## pca-1 (Proteasome subunit alpha type 6), Neurospora crassa

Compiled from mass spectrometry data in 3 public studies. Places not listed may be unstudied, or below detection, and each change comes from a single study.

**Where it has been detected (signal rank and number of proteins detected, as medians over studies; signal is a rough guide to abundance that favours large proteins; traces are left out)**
cultured cells; #490 of 3200 (2 studies, 390 to 580)
conidia; #560 of 3600 (1 study)
mycelium; #640 of 3600 (1 study)